## Phosphorylation changes in Lig4-deficient mouse embryonic stem cells 4 hours after 1 Gy X-rays

IB10 mouse embryonic stem cells lacking DNA ligase IV (Lig4) cannot complete non-homologous end joining, the main pathway that rejoins DNA double-strand breaks. These cells were exposed to 1 Gy of X-rays, and their phosphopeptides were compared with unirradiated cells of the same line 4 hours later.

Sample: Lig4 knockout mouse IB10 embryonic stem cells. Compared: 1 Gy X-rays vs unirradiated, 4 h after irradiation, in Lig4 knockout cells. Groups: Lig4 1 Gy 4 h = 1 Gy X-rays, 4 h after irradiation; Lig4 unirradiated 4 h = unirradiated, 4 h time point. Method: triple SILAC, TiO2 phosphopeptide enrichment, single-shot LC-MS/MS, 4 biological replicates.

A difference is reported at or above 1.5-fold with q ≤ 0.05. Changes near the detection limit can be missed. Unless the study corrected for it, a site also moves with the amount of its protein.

Of 7235 phosphorylation sites compared, 1 was higher and none lower in “Lig4 1 Gy 4 h” than in “Lig4 unirradiated 4 h”.

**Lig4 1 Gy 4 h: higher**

| Gene | Residue | Protein id | Fold change | Consistent replicates |
| --- | --- | --- | --- | --- |
| Nup153 | S218 | UID24724 | 4.1-fold | 4/4 |

S218 on the nuclear pore protein Nup153 stands out as higher at this time point.